**Ethyl alpha-glucopyranoside**

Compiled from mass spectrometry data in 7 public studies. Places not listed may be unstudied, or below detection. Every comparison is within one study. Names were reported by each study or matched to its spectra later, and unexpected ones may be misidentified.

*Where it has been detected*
- blood plasma (Homo sapiens); 3 studies
- colon contents (Mus musculus); 2 studies
- cecal contents (Mus musculus); 2 studies
- blood serum (Mus musculus); 1 study
- colon mucosa (Mus musculus); 1 study
- stomach contents (Mus musculus); 1 study
- proximal small intestine contents (Mus musculus); 1 study
- mid small intestine contents (Mus musculus); 1 study
- distal small intestine contents (Mus musculus); 1 study
- blood plasma (Rattus norvegicus); 1 study

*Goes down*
- obesity without neuropathy vs lean controls, in blood plasma of obese adults vs blood plasma of lean adults without neuropathy: 3.5× (n=43)
- obese with neuropathy vs lean controls, in blood plasma of obese adults vs blood plasma of lean adults without neuropathy: 3× (n=43)
- restraint stress (collected immediately) vs naive, in caecal contents of adult male conventional C57BL/6J mice: 5.2× (n=7)
- amoxicillin vs vehicle, in luminal contents of the cecum of C57BL/6 mice: 6.1× (n=6)
- amoxicillin vs vehicle, in luminal contents of the distal small intestine of C57BL/6 mice: 4.2× (n=6)